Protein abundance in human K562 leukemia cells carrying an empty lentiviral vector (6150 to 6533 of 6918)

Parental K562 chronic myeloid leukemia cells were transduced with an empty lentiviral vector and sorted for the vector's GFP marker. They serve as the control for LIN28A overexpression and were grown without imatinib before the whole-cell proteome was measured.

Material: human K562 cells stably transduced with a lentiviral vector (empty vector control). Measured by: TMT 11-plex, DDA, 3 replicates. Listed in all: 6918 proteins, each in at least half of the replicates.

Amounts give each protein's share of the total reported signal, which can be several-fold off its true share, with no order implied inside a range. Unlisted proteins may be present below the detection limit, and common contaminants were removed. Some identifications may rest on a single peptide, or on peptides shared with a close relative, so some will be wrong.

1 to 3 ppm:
ATP-binding cassette sub-family C member 5 (ABCC5); Phospholipase ABHD3 (ABHD3); Monoacylglycerol lipase ABHD6 (ABHD6); Protein Abitram (ABITRAM); Costars family protein ABRACL (ABRACL); Disintegrin and metalloproteinase domain-containing protein 15 (ADAM15); Double-stranded RNA-specific editase 1 (ADARB1); tRNA-specific adenosine deaminase 1 (ADAT1); Probable inactive tRNA-specific adenosine deaminase-like protein 3 (ADAT3); Adenylate cyclase type 7 (ADCY7); ADP-ribosylhydrolase ARH1 (ADPRH); Apoptosis-enhancing nuclease (AEN).
AF4/FMR2 family member 1 (AFF1); Kynurenine formamidase (AFMID); N(4)-(beta-N-acetylglucosaminyl)-L-asparaginase (AGA); Arf-GAP domain and FG repeat-containing protein 2 (AGFG2); Jouberin (AHI1); AFG2-interacting ribosome maturation factor (AIRIM); tRNA (carboxymethyluridine(34)-5-O)-methyltransferase ALKBH8 (ALKBH8); Protein angel homolog 2 (ANGEL2); Angiopoietin-related protein 3 (ANGPTL3); Ankyrin repeat domain-containing protein 16 (ANKRD16); Ankyrin repeat domain-containing protein 50 (ANKRD50); Aminopeptidase N (ANPEP).
AP-3 complex subunit mu-2 (AP3M2); AP-3 complex subunit sigma-2 (AP3S2); AP-4 complex subunit sigma-1 (AP4S1); DNA dC->dU-editing enzyme APOBEC-3D (APOBEC3D); DNA dC->dU-editing enzyme APOBEC-3G (APOBEC3G); Rho GTPase-activating protein 11A (ARHGAP11A); Rho GTPase-activating protein 9 (ARHGAP9); Rho guanine nucleotide exchange factor 11 (ARHGEF11); ARL14 effector protein (ARL14EP); ADP-ribosylation factor-like protein 6 (ARL6); ADP-ribosylation factor-like protein 6-interacting protein 4 (ARL6IP4); ADP-ribosylation factor-like protein 8A (ARL8A).
Beta-arrestin-2 (ARRB2); Ankyrin repeat and SOCS box protein 3 (ASB3); Arginyl-tRNA--protein transferase 1 (ATE1); Cyclic AMP-dependent transcription factor ATF-2 (ATF2); Autophagy-related protein 2 homolog B (ATG2B); Cysteine protease ATG4A (ATG4A); Sodium/potassium-transporting ATPase subunit alpha-3 (ATP1A3); Copper-transporting ATPase 2 (ATP7B); Beta-1,4-glucuronyltransferase 1 (B4GAT1); Bromo adjacent homology domain-containing 1 protein (BAHD1); Bcl-2-like protein 11 (BCL2L11); B-cell CLL/lymphoma 7 protein family member C (BCL7C).
BET1-like protein (BET1L); Bridge-like lipid transfer protein family member 2 (BLTP2); Biorientation of chromosomes in cell division protein 1 (BOD1); BLOC-1-related complex subunit 6 (BORCS6); BLOC-1-related complex subunit 7 (BORCS7); Bromodomain-containing protein 1 (BRD1); Breast cancer metastasis-suppressor 1 (BRMS1); Breast cancer metastasis-suppressor 1-like protein (BRMS1L); Bone marrow stromal antigen 2 (BST2); Uncharacterized protein C14orf119 (C14orf119); C1GALT1-specific chaperone 1 (C1GALT1C1); Protein C1orf43 (C1orf43).
Synaptic plasticity regulator PANTS (C22orf39); Protein C3orf33 (C3orf33); 3-oxoacyl-[acyl-carrier-protein] reductase (CBR4); Coiled-coil domain-containing protein 127 (CCDC127); Coiled-coil domain-containing protein 85B (CCDC85B); Cerebral cavernous malformations 2 protein (CCM2); G1/S-specific cyclin-D3 (CCND3); CD99 antigen-like protein 2 (CD99L2); Cdc42 effector protein 2 (CDC42EP2); Cyclin-dependent kinase inhibitor 1C (CDKN1C); Cerebellar degeneration-related protein 2 (CDR2); DNA replication factor Cdt1 (CDT1).
Centromere protein L (CENPL); Centrosomal protein of 104 kDa (CEP104); Centrosomal protein of 55 kDa (CEP55); Centrosomal protein of 72 kDa (CEP72); Centrosomal protein of 83 kDa (CEP83); Inactive glycosyltransferase 25 family member 3 (CERCAM); Carbohydrate sulfotransferase 2 (CHST2); Chondroitin sulfate synthase 1 (CHSY1); Chromosome transmission fidelity protein 8 homolog (CHTF8); Protein Churchill (CHURC1); CAP-Gly domain-containing linker protein 2 (CLIP2); COX assembly mitochondrial protein homolog (CMC1).
Calponin-1 (CNN1); CCR4-NOT transcription complex subunit 6 (CNOT6); E3 ubiquitin-protein ligase COP1 (COP1); Cytochrome c oxidase assembly protein COX11, mitochondrial (COX11); Carbamoyl-phosphate synthase [ammonia], mitochondrial (CPS1); Protein cereblon (CRBN); Centrosome and spindle pole-associated protein 1 (CSPP1); Cancer/testis antigen 47A (CT47A1); Carboxy-terminal domain RNA polymerase II polypeptide A small phosphatase 1 (CTDSP1); Alpha-catulin (CTNNAL1); Deformed epidermal autoregulatory factor 1 homolog (DEAF1); DENN domain-containing protein 1A (DENND1A).
Protein DENND6A (DENND6A); Diacylglycerol kinase zeta (DGKZ); Dehydrodolichyl diphosphate synthase complex subunit DHDDS (DHDDS); Dehydrogenase/reductase SDR family member 1 (DHRS1); Dehydrogenase/reductase SDR family member 13 (DHRS13); Putative pre-mRNA-splicing factor ATP-dependent RNA helicase DHX32 (DHX32); Dynein axonemal heavy chain 3 (DNAH3); DNA (cytosine-5)-methyltransferase 3B (DNMT3B); Dolichyldiphosphatase 1 (DOLPP1); Diphthine--ammonia ligase (DPH6); Sister chromatid cohesion protein DCC1 (DSCC1); Desmoplakin (DSP).
E3 ubiquitin-protein ligase DTX3L (DTX3L); Cytoplasmic dynein 2 intermediate chain 1 (DYNC2I1); Transcription factor E2F6 (E2F6); Erythroid differentiation-related factor 1 (EDRF1); EF-hand domain-containing protein D1 (EFHD1); ELAV-like protein 4 (ELAVL4); ETS domain-containing protein Elk-1 (ELK1); Very long chain fatty acid elongase 7 (ELOVL7); BRCA2-interacting transcriptional repressor EMSY (EMSY); EGF domain-specific O-linked N-acetylglucosamine transferase (EOGT); Epsin-2 (EPN2); Protein EVI2B (EVI2B).
Ena/VASP-like protein (EVL); Nuclease EXOG, mitochondrial (EXOG); Exostosin-2 (EXT2); Coagulation factor XIII A chain (F13A1); Protein FAM171A2 (FAM171A2); Protein FAM53B (FAM53B); Fanconi anemia group A protein (FANCA); Fanconi anemia group G protein (FANCG); F-box/LRR-repeat protein 6 (FBXL6); F-box/LRR-repeat protein 8 (FBXL8); F-box only protein 11 (FBXO11); F-box/WD repeat-containing protein 8 (FBXW8).
FHF complex subunit HOOK-interacting protein 2B (FHIP2B); Polyphosphoinositide phosphatase (FIG4); Formin-binding protein 1 (FNBP1); Folliculin-interacting protein 1 (FNIP1); Protein FRA10AC1 (FRA10AC1); Alpha-(1,6)-fucosyltransferase (FUT8); GRB2-associated-binding protein 1 (GAB1); Polypeptide N-acetylgalactosaminyltransferase 1 (GALNT1); GATA zinc finger domain-containing protein 1 (GATAD1); Non-lysosomal glucosylceramidase (GBA2); Grancalcin (GCA); Glycerophosphodiester phosphodiesterase 1 (GDE1).
Lysophospholipase D GDPD3 (GDPD3); Guided entry of tail-anchored proteins factor 1 (GET1); Glutathione hydrolase 1 proenzyme (GGT1); Guanine nucleotide-binding protein G(I)/G(S)/G(O) subunit gamma-12 (GNG12); N-acetylglucosamine-1-phosphotransferase subunit gamma (GNPTG); Vasculin-like protein 1 (GPBP1L1); G-protein-signaling modulator 1 (GPSM1); G-protein-signaling modulator 3 (GPSM3); Alanine aminotransferase 2 (GPT2); Gasdermin-E (GSDME); GSK3B-interacting protein (GSKIP); Histone H3.1 (H3C1).
Very-long-chain (3R)-3-hydroxyacyl-CoA dehydratase 2 (HACD2); Serine/threonine-protein kinase haspin (HASPIN); DNA helicase B (HELB); Transcription factor HES-1 (HES1); BLOC-3 complex member HPS1 (HPS1); Iron-sulfur cluster co-chaperone protein HscB (HSCB); Hydroxyacyl-thioester dehydratase type 2, mitochondrial (HTD2); Intercellular adhesion molecule 5 (ICAM5); Interferon-induced transmembrane protein 3 (IFITM3); Interferon gamma receptor 1 (IFNGR1); Intraflagellar transport protein 56 (IFT56); Immunoglobulin superfamily member 3 (IGSF3).
Zinc finger protein Eos (IKZF4); Inhibitor of growth protein 5 (ING5); INO80 complex subunit C (INO80C); INO80 complex subunit E (INO80E); Inositol hexakisphosphate kinase 1 (IP6K1); Integral membrane protein 2C (ITM2C); Inositol-trisphosphate 3-kinase C (ITPKC); Intersectin-1 (ITSN1); Tyrosine-protein kinase JAK2 (JAK2); Katanin p80 WD40 repeat-containing subunit B1 (KATNB1); Kelch repeat and BTB domain-containing protein 4 (KBTBD4); Lysine-specific demethylase 4B (KDM4B).
Kell blood group glycoprotein (KEL); Kinesin light chain 3 (KLC3); Kelch-like protein 12 (KLHL12); Kelch-like protein 20 (KLHL20); Inactive histone-lysine N-methyltransferase 2E (KMT2E); Low-density lipoprotein receptor (LDLR); LIM domain kinase 1 (LIMK1); Lysophospholipid acyltransferase LPCAT4 (LPCAT4); Leucine-rich repeat protein 1 (LRR1); Leucine-rich repeat-containing protein 20 (LRRC20); Lysozyme C (LYZ); Macrophage immunometabolism regulator (MACIR).
Melanoma-associated antigen H1 (MAGEH1); Protein MANBAL (MANBAL); Glycoprotein endo-alpha-1,2-mannosidase (MANEA); Mitogen-activated protein kinase kinase kinase 1 (MAP3K1); Mitogen-activated protein kinase kinase kinase 11 (MAP3K11); Ensconsin (MAP7); MAP7 domain-containing protein 3 (MAP7D3); Mitogen-activated protein kinase 6 (MAPK6); Microtubule-associated protein tau (MAPT); Microtubule-associated serine/threonine-protein kinase 3 (MAST3); MAP3K12-binding inhibitory protein 1 (MBIP); Membrane-bound glycerophospholipid O-acyltransferase 2 (MBOAT2).
DNA helicase MCM8 (MCM8); Mucolipin-1 (MCOLN1); Mediator of RNA polymerase II transcription subunit 11 (MED11); Mediator of RNA polymerase II transcription subunit 18 (MED18); Mediator of RNA polymerase II transcription subunit 30 (MED30); Myocyte-specific enhancer factor 2C (MEF2C); Molybdate-anion transporter (MFSD5); MICOS complex subunit MIC10 (MICOS10); Mitoguardin 2 (MIGA2); Ubiquitin carboxyl-terminal hydrolase MINDY-2 (MINDY2); Protein AF-10 (MLLT10); Max-binding protein MNT (MNT).
M-phase phosphoprotein 9 (MPHOSPH9); MRN complex-interacting protein (MRNIP); Large ribosomal subunit protein mL52 (MRPL52); Small ribosomal subunit protein bS21m (MRPS21); NADH-ubiquinone oxidoreductase chain 4 (MT-ND4); S-methyl-5'-thioadenosine phosphorylase (MTAP); Mdm2-binding protein (MTBP); Phosphatidylinositol-3,5-bisphosphate 3-phosphatase MTMR4 (MTMR4); Mitochondrial nucleoid-associated protein 1 (MTNAP1); Myb-related protein B (MYBL2); Myoneurin (MYNN); N-alpha-acetyltransferase 80 (NAA80).
NGFI-A-binding protein 1 (NAB1); SOSS complex subunit B2 (NABP1); NADPH-dependent diflavin oxidoreductase 1 (NDOR1); Neuralized-like protein 4 (NEURL4); NF-kappa-B inhibitor alpha (NFKBIA); Neugrin (NGRN); NHL repeat-containing protein 3 (NHLRC3); NF-kappa-B inhibitor-interacting Ras-like protein 1 (NKIRAS1); GATOR1 complex protein NPRL3 (NPRL3); Oxysterols receptor LXR-beta (NR1H2); Neurogranin (NRGN); Histone-lysine N-methyltransferase, H3 lysine-36 specific (NSD1).
Protein N-terminal asparagine amidohydrolase (NTAN1); Nuclear RNA export factor 5 (NXF5); 2'-5'-oligoadenylate synthase 3 (OAS3); ORM1-like protein 2 (ORMDL2); Ornithine transcarbamylase, mitochondrial (OTC); OTU domain-containing protein 3 (OTUD3); Oxidation resistance protein 1 (OXR1); P2X purinoceptor 4 (P2RX4); Phosphofurin acidic cluster sorting protein 2 (PACS2); Serine/threonine-protein kinase PAK 1 (PAK1); Protein PALS1 (PALS1); Pantothenate kinase 3 (PANK3).
Progestin and adipoQ receptor family member 3 (PAQR3); Partitioning defective 3 homolog (PARD3); Protein mono-ADP-ribosyltransferase PARP16 (PARP16); Programmed cell death protein 7 (PDCD7); cGMP-inhibited 3',5'-cyclic phosphodiesterase 3B (PDE3B); Peroxisome assembly protein 26 (PEX26); Phosphoglycerate kinase 2 (PGK2); PHD finger protein 20-like protein 1 (PHF20L1); Pleckstrin homology-like domain family A member 2 (PHLDA2); Serine/threonine-protein kinase pim-2 (PIM2); Pituitary homeobox 1 (PITX1); Plakophilin-4 (PKP4).
Lysosomal phospholipase A and acyltransferase (PLA2G15); Pleckstrin homology domain-containing family F member 1 (PLEKHF1); POC1 centriolar protein homolog A (POC1A); Protein O-glucosyltransferase 2 (POGLUT2); Protein phosphatase 1 regulatory subunit 15B (PPP1R15B); Serine/threonine-protein phosphatase 4 regulatory subunit 2 (PPP4R2); Protease-associated domain-containing protein 1 (PRADC1); PR domain zinc finger protein 10 (PRDM10); Putative serine/threonine-protein kinase PRKY (PRKY); Proline-rich protein 14 (PRR14); Pyridine nucleotide-disulfide oxidoreductase domain-containing protein 1 (PYROXD1); Coiled-coil domain-containing protein R3HCC1L (R3HCC1L).
Ras-related protein Rab-20 (RAB20); Ras-related protein Rab-3A (RAB3A); Rab-3A-interacting protein (RAB3IP); Ras-related C3 botulinum toxin substrate 3 (RAC3); DNA repair and recombination protein RAD54B (RAD54B); Helicase ARIP4 (RAD54L2); Rap guanine nucleotide exchange factor 1 (RAPGEF1); RAS guanyl-releasing protein 4 (RASGRP4); Putative RNA-binding protein 15B (RBM15B); Calcipressin-1 (RCAN1); CAAX prenyl protease 2 (RCE1); Reticulocalbin-3 (RCN3).
Retroelement silencing factor 1 (RESF1); RE1-silencing transcription factor (REST); DNA-binding protein RFX7 (RFX7); DNA-binding protein RFXANK (RFXANK); Rho-related GTP-binding protein RhoQ (RHOQ); Ribonuclease H1 (RNASEH1); E3 ubiquitin-protein ligase RNF181 (RNF181); Protein rogdi homolog (ROGDI); Ribonuclease P protein subunit p25 (RPP25); Retrotransposon Gag-like protein 8A (RTL8A); Protein S100-A8 (S100A8); Protein S100-A9 (S100A9).
SAC3 domain-containing protein 1 (SAC3D1); Selenoprotein N (SELENON); Semaphorin-4B (SEMA4B); Semaphorin-7A (SEMA7A); Pigment epithelium-derived factor (SERPINF1); Swi5-dependent recombination DNA repair protein 1 homolog (SFR1); Phosphatidylcholine:ceramide cholinephosphotransferase 1 (SGMS1); N-sulphoglucosamine sulphohydrolase (SGSH); SH2 domain-containing adapter protein B (SHB); SH3KBP1-binding protein 1 (SHKBP1); Protein Shroom1 (SHROOM1); E3 ubiquitin-protein ligase SIAH1 (SIAH1).
SUMO-interacting motif-containing protein 1 (SIMC1); Signal-induced proliferation-associated 1-like protein 1 (SIPA1L1); Mitochondrial nicotinamide adenine dinucleotide transporter SLC25A51 (SLC25A51); Equilibrative nucleoside transporter 2 (SLC29A2); Solute carrier family 2, facilitated glucose transporter member 8 (SLC2A8); UDP-galactose translocator (SLC35A2); Sugar phosphate exchanger 3 (SLC37A3); Sugar transporter SWEET1 (SLC50A1); Probable RNA polymerase II nuclear localization protein SLC7A6OS (SLC7A6OS); Small integral membrane protein 26 (SMIM26); Transcription factor Sp2 (SP2); Sphingosine kinase 1 (SPHK1).
Translocon-associated protein subunit beta (SSR2); Beta-galactoside alpha-2,6-sialyltransferase 1 (ST6GAL1); CST complex subunit STN1 (STN1); Stomatin-like protein 1 (STOML1); Nesprin-1 (SYNE1); Nesprin-3 (SYNE3); Transcriptional adapter 2-alpha (TADA2A); Transcription initiation factor TFIID subunit 10 (TAF10); Transcription initiation factor TFIID subunit 3 (TAF3); TRAF family member-associated NF-kappa-B activator (TANK); Antigen peptide transporter 1 (TAP1); 3'-5' RNA nuclease TATDN2 (TATDN2).
Tax1-binding protein 3 (TAX1BP3); TBC1 domain family member 31 (TBC1D31); U6 snRNA (guanine-N(2))-methyltransferase THUMPD2 (THUMPD2); Tigger transposable element-derived protein 1 (TIGD1); Tigger transposable element-derived protein 2 (TIGD2); TERF1-interacting nuclear factor 2 (TINF2); Transmembrane protein 161B (TMEM161B); Transmembrane protein 237 (TMEM237); Membralin (TMEM259); Mechanosensitive cation channel TMEM63A (TMEM63A); Non-receptor tyrosine-protein kinase TNK1 (TNK1); TNF receptor-associated factor 3 (TRAF3).
Trafficking protein particle complex subunit 14 (TRAPPC14); Tripartite motif-containing protein 14 (TRIM14); Tripartite motif-containing protein 5 (TRIM5); Hamartin (TSC1); Tetraspanin-3 (TSPAN3); Thiosulfate sulfurtransferase/rhodanese-like domain-containing protein 2 (TSTD2); Tubulin epsilon chain (TUBE1); Ubiquitin-like modifier-activating enzyme 7 (UBA7); Ubiquitin-protein ligase E3B (UBE3B); Netrin receptor UNC5B (UNC5B); Protein unc-80 homolog (UNC80); Ubiquitin carboxyl-terminal hydrolase 30 (USP30).
Ubiquitin carboxyl-terminal hydrolase 33 (USP33); Ubiquitin carboxyl-terminal hydrolase 46 (USP46); Vang-like protein 2 (VANGL2); WD repeat-containing protein 35 (WDR35); WASP homolog-associated protein with actin, membranes and microtubules (WHAMM); DNA repair protein complementing XP-A cells (XPA); Endoribonuclease YbeY (YBEY); Zinc finger and BTB domain-containing protein 39 (ZBTB39); Zinc finger and BTB domain-containing protein 48 (ZBTB48); Palmitoyltransferase ZDHHC13 (ZDHHC13); Palmitoyltransferase ZDHHC17 (ZDHHC17); Palmitoyltransferase ZDHHC3 (ZDHHC3).
Zinc finger protein with KRAB and SCAN domains 1 (ZKSCAN1); Zinc finger protein 121 (ZNF121); Zinc finger protein 124 (ZNF124); Zinc finger protein 195 (ZNF195); Zinc finger protein 217 (ZNF217); Zinc finger protein 280B (ZNF280B); Zinc finger protein 552 (ZNF552); Zinc finger protein 639 (ZNF639); Zinc finger protein 655 (ZNF655); Zinc finger protein 740 (ZNF740); Zinc finger protein 775 (ZNF775); E3 ubiquitin-protein ligase ZNRF1 (ZNRF1).